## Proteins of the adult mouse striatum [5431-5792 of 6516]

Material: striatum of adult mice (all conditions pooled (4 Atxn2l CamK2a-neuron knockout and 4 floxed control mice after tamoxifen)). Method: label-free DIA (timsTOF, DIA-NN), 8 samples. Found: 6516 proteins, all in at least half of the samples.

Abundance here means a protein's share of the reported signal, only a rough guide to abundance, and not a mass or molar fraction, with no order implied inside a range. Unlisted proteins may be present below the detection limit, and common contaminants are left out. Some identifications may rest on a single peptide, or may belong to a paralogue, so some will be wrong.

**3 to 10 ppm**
gene	name	organism
AAGAB		
ABCA8		
ABHD17C		
ACE		
ACTL6A		
ACTR6		
AFAP1L2		
AMIGO2		
AMZ2		
ANAPC11		
ANAPC13		
ANKLE2		
ANKRD49		
ANKRD50		
APBB3		
ARAP1		
ARHGAP18		
ARHGAP22		
ARHGEF18		
ARMCX2		
ASCC3		
ASIC4		
ATF7IP		
ATG13		
ATG14		
ATN1		
ATP11C		
B3GLCT		
BBS9		
BCL11A		
BRD2		
BRINP3		
BRMS1L		
BYSL		
C1orf50		
C1orf52		
C7orf25		
CA3		
CAAP1		
CABLES1		
CALY		
CAND2		
CASP3		
CAVIN3		
CBFB		
Ccdc184	Coiled-coil domain containing 184	Nannospalax galili
CCDC28B		
CCP110		
CDH19		
CDH20		
CDK5RAP3		
CDK7		
CDKAL1		
CELF6		
CEMIP2		
CEP97		
CFAP300	Cilia- and flagella-associated protein 300	Monodelphis domestica
CGGBP1		
CHDH		
CIAO2A		
CKMT2		
CLSTN2		
COBL		
COMTD1		
CPTP		
CRYBG3		
CTNNAL1		
CUL9		
DCTPP1		
DDX41		
DENND4C		
DENND6B		
DHCR7		
DHFR2		
DKK3		
DLC1		
DLG5		
DNAAF9		
DNTTIP1		
DOP1A		
DOP1B		
DPH1		
DYSF		
ECE1		
EIF2AK4		
ELOA		
EMC4		
EMC8		
EPB41L5		
EPHA5		
EPHA6		
EPHB1		
ERAP1		
ESRRG		
FAM76A		
FBXO28		
FBXO4		
FCHSD1		
FGD1		
FHIP2B		
FLCN		
FOCAD		
FSTL5		
FUT11		
FUT8		
FZD2		
GALE		
GALNT1		
GCHFR		
GEMIN5		
GEMIN8		
GLCE		
GLRB		
GNL2		
GNL3L		
GORAB		
GPC6		
GPR107		
GPR26		
GRIK3		
GRIK5		
GRK6		
GTF2A1		
GTF2E2		
HARS2		
HDAC9		
HMBOX1		
HPF1		
HSD11B1		
HYCC1		
IER3IP1		
IGFBP7		
INPP5K		
INTS11		
INTS6		
IPO8		
IRAK1		
IRAK4		
ITGB3		
JUND		
KAT5		
KAT7		
KCNB2		
KCNH5		
KCNJ3		
KCTD6		
KIFC3		
KIRREL3		
KLHL36		
KLHL7		
KNDC1		
KPNA5		
LAMTOR4		
LENG8		
LINGO2		
LINGO3		
LONP2		
LPIN1		
LRCH3		
LRP4		
LRRC1		
LRRN2		
LURAP1		
MACO1		
MAN1A2		
MANEAL		
MAP3K20		
MBD3		
MCMBP		
MED17		
MED27		
MEGF10		
MEGF9		
MEPCE		
MEST		
MINDY1		
MME		
MOCS1		
MORC3		
MOSPD1		
MPHOSPH10		
MRPL9		
MSH6		
MTA3		
MTFMT		
MTO1		
MYL12B		
MYL3		
MYO3B		
MYRIP		
NAB1		
NACC2		
NANOS1		
NAP1L5		
NASP		
NAV2		
NBR1		
NECTIN1		
NET1		
NFX1		
NFXL1		
NFYB		
NGLY1		
NHLRC2		
NHP2		
NIPBL		
NMD3		
NOA1		
NOB1		
NOP14		
NRBF2		
NRG3		
NUDT3		
NUP133		
NUP160		
NVL		
ODF2		
ORAI2		
OTUB2		
PAK4		
PANX1		
PARD6B		
PBX3		
PCYOX1L		
PDE7B		
PIK3C2A		
PLA2G4A		
PLD1		
PLEKHM2		
PLXDC2		
PNISR		
POGLUT1		
POLR2C		
POLR2K		
POLR3B		
POMC		
PON2		
POP1		
PPFIBP1		
PPOX		
PPP1R3G		
PPP2R1B		
PPWD1		
PRAF2		
PRKRIP1		
PRMT2		
PRMT3		
PROX1		
PRPF18		
PRPF39		
PTPN12		
PTPRK		
R3HCC1		
RASIP1		
RBFOX3		
RBM15B		
RBM28		
RBMS3		
RC3H1		
RCOR3		
RECK		
RFC2		
RHOJ		
RIMS4		
RING1		
RMDN1		
RNF121		
RNF149		
RPA3		
RPL7L1		
RPSA		
RPUSD4		
RSPH9		
RTF2		
SAMD4B		
SCD		
SCRN2		
SDF4		
SEC24D		
SEMA4C		
SEMA5A		
SETDB1		
SGCE		
SGF29		
SHC1		
SIK2		
SLC12A4		
SLC20A1		
SLC35B1		
SLC4A7		
SLC5A3		
SLIT2		
SLITRK2		
SMARCA1		
SMARCC1		
SMG6		
SMNDC1		
SMPDL3B		
SNX11		
SNX8		
SORD		
SP2		
SPATS2		
SPEN		
SSBP2		
SSH2		
SSX2IP		
ST7		
STAC2		
STEEP1		
STX18		
STXBP4		
SUDS3		
SUGP1		
SUMF1		
SUN2		
SVIL		
SYNPR		
SYTL5		
TAC3		
TAF6		
TAMM41		
TBC1D1		
TCAIM		
TCF7L2		
TFB1M		
TGFBRAP1		
TIMP3		
TKFC		
TLE1		
TMEM143	Transmembrane protein 143 isoform X2	Erinaceus europaeus
Tmem222	TM222 protein	Larus smithsonianus
TMEM230	Transmembrane protein 230	Trichinella britovi
TMEM266	Transmembrane protein 266	Anas platyrhynchos
TNFRSF21		
TOMM5		
TPST1		
TRABD		
TRPC3		
TRUB1		
TSPYL5		
TTLL7		
TUSC2		
UBE2E1		
UGDH		
UHRF2		
UNC5B		
UNC5D		
USP20		
USP34		
UTP15		
VASP		
VRK1		
VWC2L		
WASF2		
WDR19		
ZC3HC1		
ZFPL1		
ZNF281		
ZNF800		
ZNF830		
ZSCAN26		